ACO2 (Aconitate hydratase, mitochondrial), Gallus gallus [Q5ZMW1]

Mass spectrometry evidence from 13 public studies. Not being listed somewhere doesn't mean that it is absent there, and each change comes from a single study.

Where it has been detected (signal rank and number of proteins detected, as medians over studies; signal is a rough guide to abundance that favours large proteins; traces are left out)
• bursa of Fabricius (Gallus gallus with Reticuloendotheliosis virus) — rank 100 of 5600 (1 study)
• DT40 cells — rank 120 of 5100 (2 studies, 45 to 200)
• brain — rank 140 of 6300 (1 study)
• liver — rank 110 of 3300 (2 studies, 93 to 140)
• breast muscle — rank 86 of 840 (2 studies, 76 to 97)
• skeletal muscle — rank 100 of 1000 (1 study)
• chondrogenic micromass culture — rank 300 of 5900 (1 study)
• midbrain — rank 540 of 5800 (1 study)
• embryonic fibroblasts — rank 460 of 2300 (1 study)

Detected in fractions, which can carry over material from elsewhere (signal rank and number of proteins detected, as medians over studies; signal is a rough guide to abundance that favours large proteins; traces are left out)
• pectoralis major muscle, sarcoplasmic reticulum — rank 160 of 1700 (1 study)

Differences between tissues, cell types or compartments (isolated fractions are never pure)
• migrasomes (trypsin) vs cell body [Gallus gallus embryo cells]: 2.1x higher (n=2)